## Homo sapiens Protein DOP1A (DOP1A) [Q5JWR5]

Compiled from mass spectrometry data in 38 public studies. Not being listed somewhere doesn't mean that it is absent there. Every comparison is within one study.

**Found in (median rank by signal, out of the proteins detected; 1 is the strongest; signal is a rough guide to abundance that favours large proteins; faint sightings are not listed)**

- U1 cells (Homo sapiens with Human immunodeficiency virus 1) | #2800 of 6400 (1 study)
- coronary artery smooth muscle cells | #2400 of 3800 (1 study)
- organotypic epidermis | #3300 of 6700 (1 study)
- HEK293T cells | #3800 of 7300 (2 studies, 3500 to 4200)
- MAST109 cells | #4200 of 8700 (1 study)
- peripheral blood leukemia cells | #3400 of 5600 (1 study)
- cancer cell lines | #3900 of 7300 (1 study)
- mesenchymal stem cells | #4000 of 7500 (1 study)
- U937 cells | #3700 of 6400 (1 study)
- KCNR cells | #4300 of 8700 (1 study)
- Mast97 cells | #4500 of 8700 (1 study)
- testis | #3700 of 5700 (1 study)
- OCI-Ly1 cells | #4600 of 7900 (1 study)
- synovial membrane | #4300 of 7000 (1 study)
- A673 cells | #4100 of 6300 (1 study)
- 2-cell embryo | #4100 of 6100 (1 study)
- pancreatic tumor | #4700 of 7600 (1 study)
- HEK293 cells | #5100 of 8500 (4 studies, 3200 to 7000)
- NCI-H929 cells | #5300 of 8500 (1 study)
- endothelial colony forming cells | #5300 of 8300 (1 study)
- 22Rv1 cells | #5000 of 7300 (1 study)
- induced pluripotent stem cells | #5700 of 8800 (2 studies, 4700 to 6600)
- foreskin fibroblasts | #5900 of 9000 (1 study)
- D283 Med cells | #6400 of 9600 (1 study)
- SK-MEL-28 cells | #7000 of 11000 (1 study)

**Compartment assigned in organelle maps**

- nucleus (UniProt gives Golgi) | Flp-In 293 cells

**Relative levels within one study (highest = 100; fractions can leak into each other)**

- HCC1419 cells 100, CAL-51 cells 90, MCF7 cells 79, MDA-MB-157 cells 73, down to BT-20 cells 49

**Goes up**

- H9 human embryonic stem cells differentiating into induced neurons by NGN2 induction; day 12 vs day 0 of neuronal differentiation: 1.5-fold (n=2)
- human iPSC-derived cells carrying doxycycline-inducible NGN2, cultured feeder-free; day 7 of neuronal induction vs undifferentiated iPSCs: 2.7-fold (n=3)
- human iPSC-derived cells carrying doxycycline-inducible NGN2, cultured feeder-free; day 14 of neuronal induction vs undifferentiated iPSCs: 2.8-fold (n=3)
- human induced pluripotent stem cells 201B7 vs human dermal fibroblasts HDF1388 in culture; iPSC 201B7 vs parental dermal fibroblasts: 1.7-fold (n=3)
- human KOLF2.1J iPSCs differentiated into neurons in culture; day 7 of neuronal differentiation vs undifferentiated iPSCs: 1.9-fold (n=5)
- human KOLF2.1J iPSCs differentiated into neurons in culture; day 10 of neuronal differentiation vs undifferentiated iPSCs: 1.7-fold (n=5)
- human KOLF2.1J iPSCs differentiated into neurons in culture; day 14 of neuronal differentiation vs undifferentiated iPSCs: 3-fold (n=5)
- human KOLF2.1J iPSCs differentiated into neurons in culture; day 21 of neuronal differentiation vs undifferentiated iPSCs: 3-fold (n=5)
- human SH-SY5Y neuroblastoma cells; differentiated vs undifferentiated, wild type: quantified only in Diff WT (n=3)
- human U1 promonocytic cells latently infected with HIV-1; DON vs untreated: 1.5-fold (n=3)
- human U1 promonocytic cells latently infected with HIV-1; DON plus prostratin vs untreated: 1.8-fold (n=3)

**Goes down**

- human HCC827 lung adenocarcinoma cells; gefitinib-resistant HCC827/GR vs parental HCC827: quantified only in HCC827 parental (n=3)
- human HEK293T cells; FOXRED1 knockout vs wild type: 2-fold (n=3)
- human HEK293T cells; NDUFA8 knockout vs wild type: 1.9-fold (n=3)
- human HEK293T cells; NDUFS2 knockout vs wild type: 2-fold (n=3)
- proliferative early-passage human IMR90 lung fibroblasts; DMAG-17 (3 days) vs untreated: 1.7-fold (n=3)
- human ReNcell neural stem cells differentiated into neurons; day 8 vs day 0 of neuronal induction, 3D culture: 2.1-fold (n=2)
- human ReNcell neural stem cells differentiated into neurons; day 18 vs day 0 of neuronal induction, 3D culture: 3.1-fold (n=2)
- human U937 promonocytic cells; DON plus prostratin vs untreated: 1.6-fold (n=3)

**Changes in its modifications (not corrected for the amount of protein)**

- S1266 phosphorylation (Q5JWR5): human HaCaT cells; 10% serum (10 min) vs untreated: 3.8-fold higher (n=4)
- S1281 phosphorylation (Q5JWR5): human BL-2 Burkitt lymphoma cells; 30 min anti-IgM stimulation vs unstimulated, both with DMSO solvent: 1.8-fold higher (n=2)